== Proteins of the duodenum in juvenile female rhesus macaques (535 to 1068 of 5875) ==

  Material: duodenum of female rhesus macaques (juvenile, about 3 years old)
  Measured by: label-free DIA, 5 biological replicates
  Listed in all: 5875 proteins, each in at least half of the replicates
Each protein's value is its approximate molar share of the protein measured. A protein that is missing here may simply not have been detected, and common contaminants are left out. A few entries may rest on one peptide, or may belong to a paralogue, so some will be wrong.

Rank	Gene or accession	Protein name	Share (%)
535	A0A1D5QJU7		0.023
536	PSMA5	Proteasome subunit alpha type	0.023
537	EPHX2	Bifunctional epoxide hydrolase 2	0.023
538	EGK_21185	NAD(P) transhydrogenase, mitochondrial	0.023
539	EHD2	EH domain containing 2	0.023
540	RPS11	Small ribosomal subunit protein uS17	0.023
541	DEFA4	Defensin, alpha 4, corticostatin	0.022
542	A0A1D5R0K1		0.022
543	RPL5	Large ribosomal subunit protein uL18	0.022
544	RPL12	Large ribosomal subunit protein uL11	0.022
545	ATP5E	ATP synthase F1 subunit epsilon	0.022
546	SORBS1	Sorbin and SH3 domain containing 1	0.022
547	TMPO	Thymopoietin	0.022
548	ARPC5	Actin-related protein 2/3 complex subunit 5	0.022
549	F7FGC5		0.022
550	PPA1	Inorganic pyrophosphatase	0.022
551	NUDT3	Small ribosomal subunit protein eS10	0.022
552	DHX9	ATP-dependent RNA helicase A	0.022
553	S100A10	Protein S100-A10	0.022
554	F7C7H6		0.022
555	SSR1	Translocon-associated protein subunit alpha	0.022
556	BANF1	Barrier-to-autointegration factor	0.022
557	FGA	Fibrinogen alpha chain	0.022
558	SLMAP	Sarcolemmal membrane-associated protein	0.022
559	A0A1D5QW22		0.022
560	ALDH9A1	4-trimethylaminobutyraldehyde dehydrogenase	0.022
561	F6RSH7		0.022
562	GNAI2	Guanine nucleotide-binding protein G(i) subunit alpha-2	0.022
563	LMNB2	Lamin-B2	0.021
564	MT1H	Metallothionein	0.021
565	A0A1D5R9T9		0.021
566	XAB2	Pre-mRNA-splicing factor SYF1	0.021
567	EGK_07765	Cytochrome c	0.021
568	FN1	Fibronectin	0.021
569	ABHD14B	Putative protein-lysine deacylase ABHD14B	0.021
570	MGAM	Maltase-glucoamylase	0.021
571	SPTBN1	Spectrin beta chain	0.021
572	F7GNS6		0.021
573	PSMB9	Proteasome subunit beta	0.021
574	PSMA3	Proteasome subunit alpha type	0.021
575	GPNMB	Transmembrane glycoprotein NMB	0.021
576	ADH5	S-(hydroxymethyl)glutathione dehydrogenase	0.021
577	NDUFA9	NADH dehydrogenase [ubiquinone] 1 alpha subcomplex subunit 9, mitochondrial	0.021
578	SPTAN1	Spectrin alpha chain, non-erythrocytic 1	0.021
579	F7EU16		0.021
580	CDH17	Cadherin-17	0.021
581	SKIL	SKI like proto-onco	0.021
582	A0A1D5R708		0.021
583	HNRNPH3	Heterogeneous nuclear ribonucleoprotein H3 isoform a	0.02
584	NDUFS2	NADH dehydrogenase [ubiquinone] iron-sulfur protein 2, mitochondrial	0.02
585	GSTK1	Glutathione S-transferase kappa	0.02
586	CCT5	T-complex protein 1 subunit epsilon	0.02
587	RPS17	Small ribosomal subunit protein eS17	0.02
588	NDUFV1	NADH dehydrogenase [ubiquinone] flavoprotein 1, mitochondrial	0.02
589	ZYX	Zyxin	0.02
590	F7FQN1		0.02
591	EGK_16177	Fibrinogen gamma chain	0.02
592	EIF6	Eukaryotic translation initiation factor 6	0.02
593	KHSRP	Far upstream element-binding protein 2	0.02
594	EGK_07498	Endoplasmic reticulum resident protein 44	0.02
595	PSMA7	Proteasome subunit alpha type	0.02
596	EGK_05014	Low molecular weight phosphotyrosine protein phosphatase	0.02
597	RAB2A	small monomeric GTPase	0.02
598	EGK_08570	Dynein light chain	0.019
599	EGK_00189	phosphopyruvate hydratase	0.019
600	ACY1	Aminoacylase-1	0.019
601	KIF13A	Kinesin family member 13A	0.019
602	DEFA6	Defensin alpha 6	0.019
603	F7D7L3	Ig-like domain-containing protein	0.019
604	ATP2A2	Calcium-transporting ATPase	0.019
605	Mamu-B	MHC class I antigen	0.019
606	FUBP1	Far upstream element-binding protein 1	0.019
607	F7DKI0	Ig-like domain-containing protein	0.019
608	Mamu-A4	A4 protein	0.019
609	ARPC3	Actin-related protein 2/3 complex subunit 3	0.019
610	CAVIN2	Caveolae associated protein 2	0.019
611	NDUFA13	NADH dehydrogenase [ubiquinone] 1 alpha subcomplex subunit 13	0.019
612	APOA2	Apolipoprotein A-II	0.019
613	SAMHD1	Deoxynucleoside triphosphate triphosphohydrolase SAMHD1	0.019
614	RPL8	Large ribosomal subunit protein uL2	0.019
615	PGM1	Phosphoglucomutase 1	0.019
616	TUBA1B	Tubulin alpha chain	0.019
617	CYC1	Cytochrome c1, heme protein, mitochondrial	0.019
618	CTBP2	C-terminal-binding protein 2	0.019
619	A0A1D5QFN7		0.019
620	PSMA4	Proteasome subunit alpha type	0.019
621	A0A1D5QGP4		0.019
622	A0A1D5QG28		0.018
623	A0A1D5QS47		0.018
624	CAPZA2	F-actin-capping protein subunit alpha	0.018
625	F6XR95		0.018
626	A0A1D5Q507		0.018
627	A0A1D5Q0T7		0.018
628	LMAN1	Lectin, mannose binding 1	0.018
629	MTHFD1	C-1-tetrahydrofolate synthase, cytoplasmic	0.018
630	EGK_17428	Creatine kinase U-type, mitochondrial	0.018
631	SEC61G	Protein transport protein Sec61 subunit gamma	0.018
632	NDUFA10	NADH dehydrogenase [ubiquinone] 1 alpha subcomplex subunit 10, mitochondrial	0.018
633	COPB1	Coatomer subunit beta	0.018
634	TLN2	Talin 2	0.018
635	F1D884	Anti-quaternary epitope monoclonal antibody heavy chain	0.018
636	AKR7A2	Aflatoxin B1 aldehyde reductase member 2	0.018
637	A0A1D5QYM6		0.018
638	SRSF7	Serine and arginine rich splicing factor 7	0.018
639	A0A1D5QBE0		0.018
640	ERICH3	Quinone oxidoreductase	0.018
641	EGK_01867	Laminin subunit gamma-1	0.018
642	PYGM	Alpha-1,4 glucan phosphorylase	0.018
643	ALDH6A1	Methylmalonate-semialdehyde/malonate-semialdehyde dehydrogenase [acylating], mitochondrial	0.018
644	ATP8	ATP synthase complex subunit 8	0.018
645	ILF3	Interleukin enhancer binding factor 3	0.018
646	HBQ1	Hemoglobin subunit theta 1	0.018
647	ACADS	Short-chain specific acyl-CoA dehydrogenase, mitochondrial	0.018
648	HARS1	Histidine--tRNA ligase, cytoplasmic	0.018
649	TCP1	T-complex protein 1 subunit alpha	0.018
650	NID1	Nidogen-1	0.018
651	HIST1H4H	Histone H4	0.018
652	EGK_07541	Clathrin light chain	0.017
653	A0A1D5Q1D2		0.017
654	SURF4	Surfeit locus protein 4	0.017
655	LYPLA1	Acyl-protein thioesterase 1	0.017
656	POR	NADPH--cytochrome P450 reductase	0.017
657	SAP130	Sin3A associated protein 130	0.017
658	PRKCSH	Glucosidase 2 subunit beta	0.017
659	DDX3X	RNA helicase	0.017
660	GMDS	GDP-mannose 4,6 dehydratase	0.017
661	LMAN2	Lectin, mannose binding 2	0.017
662	SLC5A1	Sodium/glucose cotransporter 1	0.017
663	EGK_12054	Coatomer subunit beta'	0.017
664	A0A1D5RA11		0.017
665	TTR	Transthyretin	0.017
666	NDUFB6	NADH dehydrogenase [ubiquinone] 1 beta subcomplex subunit 6	0.017
667	ACTR2	Actin-related protein 2	0.017
668	LRRC59	Leucine-rich repeat-containing protein 59	0.017
669	A0A1D5Q6M3		0.017
670	RBMX	Heterogeneous nuclear ribonucleoprotein G isoform 1	0.017
671	CTNND1	Catenin delta 1	0.017
672	EGK_03116	NADH-cytochrome b5 reductase	0.017
673	PTGIS	Prostacyclin synthase	0.017
674	YWHAH	14-3-3 protein eta	0.016
675	RPL27	60S ribosomal protein L27	0.016
676	ERLIN2	Erlin	0.016
677	SQOR	Sulfide:quinone oxidoreductase, mitochondrial	0.016
678	A0A1D5Q045		0.016
679	A0A1D5Q6B6	Large ribosomal subunit protein eL24	0.016
680	PSMB4	Proteasome subunit beta	0.016
681	EGK_11266	Resistin-like beta	0.016
682	F6WTT7		0.016
683	SLC43A3	Solute carrier family 43 member 3	0.016
684	EGK_13050	Estradiol 17-beta-dehydrogenase 2	0.016
685	A0A1D5Q473		0.016
686	NAPRT	Nicotinate phosphoribosyltransferase	0.016
687	EGK_06629	Nuclear pore complex protein Nup98-Nup96	0.016
688	RPN2	Dolichyl-diphosphooligosaccharide--protein glycosyltransferase subunit 2	0.016
689	ARPC2	Arp2/3 complex 34 kDa subunit	0.016
690	EGK_13264	Carbonyl reductase (NADPH)	0.016
691	PRDX4	thioredoxin-dependent peroxiredoxin	0.016
692	TRIM72	RNA-binding protein FUS	0.016
693	EGK_01062	Adenosylhomocysteinase	0.016
694	FASN	Fatty acid synthase	0.016
695	BICDL2	BICD family-like cargo adapter 2	0.016
696	F6X8A9		0.016
697	F7BKH1		0.016
698	EPX	Eosinophil peroxidase	0.016
699	PRPH	Vimentin	0.016
700	TST	Sulfurtransferase	0.016
701	FERMT2	Fermitin family homolog 2 isoform 2	0.016
702	SNRPD3	Small nuclear ribonucleoprotein Sm D3	0.016
703	ME2	Malic enzyme	0.016
704	ADA	Adenosine deaminase	0.015
705	HRG	Histidine-rich glycoprotein	0.015
706	EGK_16080	Peptidyl-prolyl cis-trans isomerase	0.015
707	CPNE3	Copine-3	0.015
708	EIF4H	Eukaryotic translation initiation factor 4H	0.015
709	AK3	Adenylate kinase 3	0.015
710	EGK_19637	Growth/differentiation factor 10	0.015
711	RAB5C	small monomeric GTPase	0.015
712	LSM3	U6 snRNA-associated Sm-like protein LSm3	0.015
713	GNA13	G protein subunit alpha 13	0.015
714	AGR3	Anterior gradient 3, protein disulphide isomerase family member	0.015
715	F7DV12		0.015
716	PGLS	6-phosphogluconolactonase	0.015
717	USMG5	Up-regulated during skeletal muscle growth protein 5	0.015
718	SEPT7	Septin	0.015
719	PPP2R1A	Protein phosphatase 2 scaffold subunit Aalpha	0.015
720	EGK_10897	Ras-related protein R-Ras	0.015
721	FGB	Fibrinogen beta chain	0.015
722	CORO1A	Coronin	0.015
723	TNS1	Tensin 1	0.015
724	TMT1A	Thiol methyltransferase 1A	0.015
725	EGK_03165	Tetratricopeptide repeat protein 38	0.015
726	MGST3	Glutathione S-transferase 3, mitochondrial	0.015
727	C1QBP	Complement component 1 Q subcomponent-binding protein, mitochondrial	0.015
728	LOC708660	Ubiquinol-cytochrome c reductase hinge protein	0.015
729	THY1	Thy-1 membrane glycoprotein	0.015
730	PSME2	Proteasome activator complex subunit 2	0.015
731	LMOD1	Leiomodin-1	0.015
732	F6T0E0		0.015
733	RPL32	Ribosomal protein L32	0.015
734	HSPA4	Heat shock 70 kDa protein 4	0.015
735	DCXR	L-xylulose reductase	0.015
736	MYO1C	Unconventional myosin-Ic	0.015
737	IVD	Isovaleryl-CoA dehydrogenase, mitochondrial	0.015
738	A0A1D5Q6M9		0.015
739	F6YW79		0.015
740	MAPK3	Mitogen-activated protein kinase	0.015
741	VPS35	Vacuolar protein sorting-associated protein 35	0.015
742	SPR	Sepiapterin reductase	0.015
743	PFKL	ATP-dependent 6-phosphofructokinase	0.015
744	try16	trypsin	0.015
745	TUBA4A	Tubulin alpha chain	0.015
746	NDUFA12	NADH dehydrogenase [ubiquinone] 1 alpha subcomplex subunit 12	0.015
747	TM9SF3	Transmembrane 9 superfamily member	0.015
748	TBC1D22A	TBC1 domain family member 22A	0.015
749	GNB1	Guanine nucleotide-binding protein G(I)/G(S)/G(T) subunit beta-1	0.015
750	A0A1D5QIR6		0.015
751	GLRX	Glutaredoxin-1	0.015
752	A0A1D5R0G7		0.015
753	A0A1D5Q490		0.014
754	UBE2D3	E2 ubiquitin-conjugating enzyme	0.014
755	EPHX1	Epoxide hydrolase	0.014
756	TMED10	Transmembrane emp24 domain-containing protein 10	0.014
757	ALDH1B1	aldehyde dehydrogenase (NAD(+))	0.014
758	A0A1D5QEU0		0.014
759	CAND1	Cullin associated and neddylation dissociated 1	0.014
760	EGK_14422	Tubulin beta chain	0.014
761	CCT2	T-complex protein 1 subunit beta	0.014
762	FH	Fumarate hydratase, mitochondrial	0.014
763	PLS1	Plastin 1	0.014
764	RALY	RALY heteroous nuclear ribonucleoprotein	0.014
765	A0A1D5QX99		0.014
766	PSMB2	Proteasome subunit beta	0.014
767	H9Z620		0.014
768	VAPA	Vesicle-associated membrane protein-associated protein A	0.014
769	A0A1D5QI23	NmrA-like family domain-containing protein 1	0.014
770	F7HQD3		0.014
771	ITGA5	Integrin alpha-5	0.014
772	DLAT	Dihydrolipoamide acetyltransferase component of pyruvate dehydrogenase complex	0.014
773	SUB1	Activated RNA polymerase II transcriptional coactivator p15	0.014
774	EGK_03952	Tropomyosin alpha-3 chain	0.014
775	CTTN	Src substrate cortactin	0.014
776	RAD23B	UV excision repair protein RAD23	0.014
777	ITLN1	Intelectin 1	0.014
778	UGP2	UTP--glucose-1-phosphate uridylyltransferase	0.014
779	SYNE3	Nesprin-3	0.014
780	KPNB1	Importin subunit beta-1	0.014
781	ATP5PF	ATP synthase peripheral stalk subunit F6, mitochondrial	0.014
782	F7HAK4		0.014
783	NDUFA2	NADH dehydrogenase [ubiquinone] 1 alpha subcomplex subunit 2	0.014
784	A0A1D5R0R4		0.014
785	ESD	S-formylglutathione hydrolase	0.014
786	PGRMC2	Membrane-associated progesterone receptor component 2	0.014
787	F6Y7M3		0.014
788	UBE2K	Ubiquitin-conjugating enzyme E2 K	0.014
789	LOC100427967	Galectin	0.014
790	DAZAP1	Cold-inducible RNA-binding protein	0.014
791	TPD52	Tumor protein D52	0.014
792	CTSZ	Cathepsin Z	0.014
793	HYOU1	Hypoxia up-regulated protein 1	0.013
794	RRBP1	Ribosome-binding protein 1	0.013
795	NIPSNAP1	Nipsnap homolog 1	0.013
796	A2M	Alpha-2-macroglobulin	0.013
797	F6XPQ9		0.013
798	TPT1	Translationally-controlled tumor protein	0.013
799	NIT2	Omega-amidase NIT2	0.013
800	DIAPH1	Protein diaphanous homolog 1	0.013
801	SLC25A1	Tricarboxylate transport protein, mitochondrial	0.013
802	GBA3	Cytosolic beta-glucosidase	0.013
803	CD44	CD44 antigen	0.013
804	Q5I2P9	Alpha-defensin 4	0.013
805	HEXB	Beta-hexosaminidase	0.013
806	A0A1D5QFL2		0.013
807	LOC115945174	Histone H3	0.013
808	SAR1B	small monomeric GTPase	0.013
809	F6VWI4		0.013
810	SNRPD2	Small nuclear ribonucleoprotein Sm D2	0.013
811	COPG1	Coatomer subunit gamma	0.013
812	GDI1	Rab GDP dissociation inhibitor	0.013
813	EGK_14564	Histone H2B	0.013
814	HNRNPA0	Heterogeneous nuclear ribonucleoprotein A0	0.013
815	EGK_13215	Trefoil factor 3	0.013
816	SLC25A24	Mitochondrial adenyl nucleotide antiporter SLC25A24	0.013
817	A0A1D5RED3		0.013
818	A0A1D5QTZ3		0.013
819	EPRS	Bifunctional glutamate/proline--tRNA ligase	0.013
820	A0A1D5RL49		0.013
821	HDGFL2	Hepatoma-derived growth factor-related protein 2	0.013
822	NDUFC2	NADH dehydrogenase [ubiquinone] 1 subunit C2	0.013
823	CDC37	Hsp90 co-chaperone Cdc37	0.013
824	A0A1D5RAS1		0.013
825	GC	Vitamin D-binding protein	0.013
826	AP1B1	AP complex subunit beta	0.013
827	BPHL	Biphenyl hydrolase like	0.013
828	I2CUK8		0.013
829	F6QL03		0.013
830	EGK_19775	hexokinase	0.013
831	DNAJA2	DnaJ homolog subfamily A member 2	0.013
832	SCIN	Scinderin	0.013
833	A0A1D5QE93	VWFD domain-containing protein	0.012
834	G7NSK0		0.012
835	TARS1	threonine--tRNA ligase	0.012
836	ASAH1	Acid ceramidase	0.012
837	PDCD6IP	Programmed cell death 6-interacting protein	0.012
838	A0A1D5QB83		0.012
839	SUCLA2	Succinate--CoA ligase [ADP-forming] subunit beta, mitochondrial	0.012
840	A0A1D5QP73		0.012
841	LOC114669765	Sulfotransferase	0.012
842	SF3B3	Splicing factor 3B subunit 3	0.012
843	SEC23B	Protein transport protein SEC23	0.012
844	A0A1D5R2R5		0.012
845	CAP2	Adenylyl cyclase-associated protein	0.012
846	HEBP1	Heme-binding protein 1	0.012
847	PPA2	Inorganic pyrophosphatase	0.012
848	PMM2	Phosphomannomutase	0.012
849	MLEC	Malectin	0.012
850	GLO1	Lactoylglutathione lyase	0.012
851	FKBP4	peptidylprolyl isomerase	0.012
852	COMT	Catechol O-methyltransferase	0.012
853	A0A1D5QX89		0.012
854	TIMM13	Mitochondrial import inner membrane translocase subunit	0.012
855	A0A1D5REF1		0.012
856	LOC711810	Rerating family member 1 alpha	0.012
857	IMMT	MICOS complex subunit MIC60	0.012
858	GALE	UDP-glucose 4-epimerase	0.012
859	LAMA4	Laminin subunit alpha-4	0.012
860	NPEPPS	Aminopeptidase	0.012
861	TMEM43	Transmembrane protein 43	0.012
862	PRPF19	Pre-mRNA-processing factor 19	0.012
863	HPGD	15-hydroxyprostaglandin dehydrogenase [NAD(+)]	0.012
864	NDUFB4	NADH dehydrogenase [ubiquinone] 1 beta subcomplex subunit 4	0.012
865	ACTA1	Actin, cytoplasmic 1	0.012
866	F6PTJ8		0.012
867	F7G8J6		0.012
868	EGK_21465	Large ribosomal subunit protein eL33	0.012
869	PPIF	Peptidyl-prolyl cis-trans isomerase	0.012
870	EGK_13500	Cytochrome P450 3A	0.012
871	GPD1L	Glycerol-3-phosphate dehydrogenase 1 like	0.012
872	TRIM28	Transcription intermediary factor 1-beta	0.012
873	F7C0H2		0.012
874	HP1BP3	Heterochromatin protein 1-binding protein 3	0.012
875	STOML3	Stomatin like 3	0.012
876	ALDH3A2	Aldehyde dehydrogenase	0.012
877	SYPL1	Synaptophysin like 1	0.012
878	CYP27A1	Cytochrome P450 family 27 subfamily A member 1	0.012
879	A0A1D5R1M9	S-phase kinase-associated protein 1	0.012
880	A0A1D5Q4D0		0.012
881	APOC2	Apolipoprotein C-II	0.012
882	ETHE1	Persulfide dioxygenase ETHE1, mitochondrial	0.012
883	MED17	Mediator of RNA polymerase II transcription subunit 17	0.012
884	AKR1A1	Aldo-keto reductase family 1 member A1	0.012
885	DARS1	Aspartate--tRNA ligase, cytoplasmic	0.012
886	PCMT1	Protein-L-isoaspartate O-methyltransferase	0.012
887	ESYT1	Extended synaptotagmin-1	0.012
888	DYNLRB1	Dynein light chain roadblock	0.012
889	ACSL1	Long-chain-fatty-acid--CoA ligase	0.012
890	DDX1	ATP-dependent RNA helicase	0.012
891	A0A1D5Q3Z5		0.012
892	A0A1D5R6A7		0.011
893	EGK_12030	Large ribosomal subunit protein uL6	0.011
894	TMED9	Transmembrane emp24 domain-containing protein 9	0.011
895	A0A1D5Q7D1		0.011
896	EIF2S3	protein-synthesizing GTPase	0.011
897	F7GWY2		0.011
898	OGDH	2-oxoglutarate dehydrogenase complex component E1	0.011
899	PIPOX	Peroxisomal sarcosine oxidase	0.011
900	ATIC	Bifunctional purine biosynthesis protein ATIC	0.011
901	EGK_19091	Carbonic anhydrase	0.011
902	F6W0F3	Large ribosomal subunit protein eL34	0.011
903	LANCL1	Glutathione S-transferase LANCL1	0.011
904	PDLIM7	PDZ and LIM domain protein 7	0.011
905	A0A1D5QS02		0.011
906	AOX1	aldehyde oxidase	0.011
907	COPA	Coatomer subunit alpha	0.011
908	PLCH1	Phosphoinositide phospholipase C	0.011
909	EGK_11536	ADP-ribosylation factor	0.011
910	OTC	Ornithine transcarbamylase, mitochondrial	0.011
911	TGFB1I1	Transforming growth factor beta-1-induced transcript 1 protein	0.011
912	A0A1D5QQW6		0.011
913	VPS26A	VPS26, retromer complex component A	0.011
914	KHDRBS1	KH domain-containing, RNA-binding, signal transduction-associated protein 1	0.011
915	CORO1C	Coronin	0.011
916	SARS1	Serine--tRNA ligase, cytoplasmic	0.011
917	LOC705696	Eukaryotic translation initiation factor 3 subunit C	0.011
918	F6RPS6		0.011
919	NDUFB8	NADH dehydrogenase [ubiquinone] 1 beta subcomplex subunit 8, mitochondrial	0.011
920	A0A1D5Q9I3		0.011
921	F7EJW4	NADH dehydrogenase [ubiquinone] iron-sulfur protein 5	0.011
922	A0A1D5QFW7		0.011
923	NPTN	Neuroplastin	0.011
924	PBLD	Phenazine biosynthesis-like domain-containing protein	0.011
925	EIF2S1	Eukaryotic translation initiation factor 2 subunit 1	0.011
926	PTPA	Serine/threonine-protein phosphatase 2A activator	0.011
927	FUCA1	Tissue alpha-L-fucosidase	0.011
928	CKM	Creatine kinase M-type	0.011
929	MPST	Sulfurtransferase	0.011
930	LRP2	Low-density lipoprotein receptor-related protein 2	0.011
931	H2AC12	Histone H2A	0.011
932	SEPTIN9	Septin 9	0.011
933	A0A1D5Q901		0.011
934	DNPEP	Aspartyl aminopeptidase	0.011
935	F7F1P8		0.011
936	HSPA2	Heat shock-related 70 kDa protein 2	0.011
937	SFPQ	Splicing factor proline and glutamine rich	0.011
938	LSP1	Lymphocyte specific protein 1	0.011
939	A0A1D5QQE2		0.011
940	MCAM	Cell surface glycoprotein MUC18	0.011
941	Mamu-DPB1	MHC class II antigen	0.011
942	MATR3	Matrin-3	0.011
943	UCHL1	Ubiquitin carboxyl-terminal hydrolase	0.011
944	A0A1D5RBT1	Chromosome 15 open reading frame 48	0.011
945	CAPG	Macrophage-capping protein	0.011
946	MAP4	Microtubule-associated protein	0.01
947	ADD3	Gamma-adducin isoform b	0.01
948	A0A1D5QGS0		0.01
949	APOA1BP	NAD(P)H-hydrate epimerase	0.01
950	CORO1B	Coronin	0.01
951	A0A1D5RBQ9		0.01
952	EXOC3L2	Exocyst complex component 3 like 2	0.01
953	EGK_15643	Phosphopentomutase	0.01
954	HDLBP	Vigilin	0.01
955	F6YSK1	Ig-like domain-containing protein	0.01
956	SF3B1	Splicing factor 3B subunit 1	0.01
957	TECR	Very-long-chain enoyl-CoA reductase	0.01
958	A0A1D5QG31		0.01
959	ANP32B	Acidic leucine-rich nuclear phosphoprotein 32 family member	0.01
960	TJAP1	Tight junction-associated protein 1 isoform b	0.01
961	EGK_13188	Protein KNP-I	0.01
962	KRT7	Keratin, type II cytoskeletal 7	0.01
963	A0A1D5RDY2		0.01
964	SLC25A6	ADP/ATP translocase	0.01
965	HPX	Hemopexin	0.01
966	A0A1D5Q3T2		0.01
967	GNG12	Guanine nucleotide-binding protein subunit gamma	0.01
968	FBLN1	Fibulin-1	0.01
969	EGK_12095	Serotransferrin	0.01
970	CD74	Ia antigen-associated invariant chain	0.01
971	GMPPB	Mannose-1-phosphate guanylyltransferase catalytic subunit beta	0.01
972	GMPR2	GMP reductase	0.01
973	EGK_07387	Tenascin	0.01
974	Mamu-DRA1	MHC class II antigen	0.01
975	PECR	Peroxisomal trans-2-enoyl-CoA reductase	0.01
976	EGK_00474	RRM domain-containing protein	0.01
977	A0A1D5QQV7	Alpha-defensin N-terminal domain-containing protein	0.01
978	F6QDA6		0.01
979	SEC61B	Protein transport protein Sec61 subunit beta	0.01
980	SSB	La ribonucleoprotein	0.01
981	EGK_10578	Delta(3,5)-Delta(2,4)-dienoyl-CoA isomerase, mitochondrial	0.0099
982	A0A1D5Q3N7		0.0099
983	DNM2	Dynamin-2	0.0099
984	HTATIP2	Protein arginine N-methyltransferase 3	0.0098
985	AP5S1	Protein C20orf29	0.0098
986	KCTD12	BTB/POZ domain-containing protein KCTD12	0.0097
987	A0A1D5QG24		0.0097
988	NDUFB3	NADH dehydrogenase [ubiquinone] 1 beta subcomplex subunit 3	0.0097
989	SH3BP1	SH3 domain binding protein 1	0.0097
990	CAST	Calpastatin	0.0096
991	JUP	Junction plakoglobin	0.0096
992	PDXDC1	Pyridoxal-dependent decarboxylase domain-containing protein 1	0.0096
993	QARS1	Glutamine--tRNA ligase	0.0096
994	A0A1D5R3Z1		0.0095
995	MAL2	Mal, T cell differentiation protein 2	0.0095
996	ILK	Scaffold protein ILK	0.0095
997	ALDH7A1	Alpha-aminoadipic semialdehyde dehydrogenase	0.0094
998	DHRS4	Dehydrogenase/reductase SDR family member 4	0.0094
999	OXCT1	Succinyl-CoA:3-ketoacid-coenzyme A transferase	0.0094
1000	NUTF2	Nuclear transport factor 2	0.0094
1001	A0A1D5QNC7		0.0094
1002	BDH1	D-beta-hydroxybutyrate dehydrogenase, mitochondrial	0.0093
1003	ADSS2	Adenylosuccinate synthetase isozyme 2	0.0093
1004	DCTN2	Dynactin subunit 2	0.0093
1005	H1-10	H1.10 linker histone	0.0093
1006	GLOD5	Glyoxalase domain-containing protein 5	0.0093
1007	F7ESV5		0.0093
1008	F7HEQ3		0.0092
1009	VARS1	Valine--tRNA ligase	0.0092
1010	SHMT2	Serine hydroxymethyltransferase	0.0092
1011	F6Z9J9		0.0092
1012	A0A1D5QUZ8		0.0092
1013	GALK1	Galactokinase	0.0092
1014	EGK_08045	Arachidonate 15-lipoxygenase	0.0091
1015	EIF3A	Eukaryotic translation initiation factor 3 subunit A	0.0091
1016	TPM4	Tropomyosin 4	0.0091
1017	NAPA	Alpha-soluble NSF attachment protein	0.0091
1018	MAT2A	S-adenosylmethionine synthase	0.0091
1019	COX8A	Cytochrome c oxidase subunit 8	0.0091
1020	F6RIU8		0.009
1021	A0A1D5RF77		0.009
1022	RAB10	small monomeric GTPase	0.009
1023	IDH3G	Isocitrate dehydrogenase [NAD] subunit, mitochondrial	0.009
1024	ERAP1	Aminopeptidase	0.009
1025	EDF1	Endothelial differentiation-related factor 1	0.009
1026	KARS	Lysine--tRNA ligase	0.009
1027	F6VSH3		0.0089
1028	EGK_10871	U1 small nuclear ribonucleoprotein 70 kDa	0.0089
1029	A0A1D5Q585		0.0089
1030	FKBP1A	peptidylprolyl isomerase	0.0089
1031	F7AD80		0.0089
1032	SEC31A	Protein transport protein Sec31A	0.0089
1033	PLG	Plasminogen	0.0088
1034	PAPSS2	3'-phosphoadenosine 5'-phosphosulfate synthase 2	0.0088
1035	SYNJ2BP	Synaptojanin-2-binding protein	0.0088
1036	EGK_10517	Cytochrome c oxidase subunit 7A1, mitochondrial	0.0088
1037	FKBP3	peptidylprolyl isomerase	0.0088
1038	LAMB2	Laminin subunit beta-2	0.0088
1039	A0A1D5R4A9		0.0087
1040	EGK_19417	Aldo-keto reductase family 1 member C3	0.0087
1041	NARS1	Asparagine--tRNA ligase, cytoplasmic	0.0087
1042	ADK	Adenosine kinase	0.0087
1043	HSPA4L	Heat shock 70 kDa protein 4L	0.0087
1044	A0A1D5QLC1		0.0087
1045	GPX3	Glutathione peroxidase	0.0087
1046	SYMPK	Symplekin	0.0087
1047	ANXA7	Annexin	0.0087
1048	A0A1D5RJI4		0.0087
1049	A0A1D5Q0F3		0.0087
1050	WARS	Tryptophan--tRNA ligase, cytoplasmic	0.0087
1051	EGK_10759	Vasodilator-stimulated phosphoprotein	0.0087
1052	SRP9	Signal recognition particle 9 kDa protein	0.0087
1053	RTCB	RNA-splicing ligase RtcB homolog	0.0086
1054	APEX1	DNA repair nuclease/redox regulator APEX1	0.0086
1055	SERPINH1	Serpin H1	0.0086
1056	CASP3	Caspase-3	0.0086
1057	LARP4	La ribonucleoprotein 4	0.0086
1058	SERPINB9	Serpin B9	0.0086
1059	SCP2	Sterol carrier protein 2	0.0086
1060	ACADSB	Short/branched chain specific acyl-CoA dehydrogenase, mitochondrial	0.0086
1061	GSS	Glutathione synthetase	0.0086
1062	UBE2M	NEDD8-conjugating enzyme UBC12	0.0086
1063	CAPN2	Calpain-2 catalytic subunit	0.0085
1064	F7D0N2		0.0085
1065	F6WHL1		0.0085
1066	C10orf116	Adipose specific 2	0.0085
1067	G7MTQ3		0.0085
1068	SEC11C	Signal peptidase complex catalytic subunit SEC11	0.0085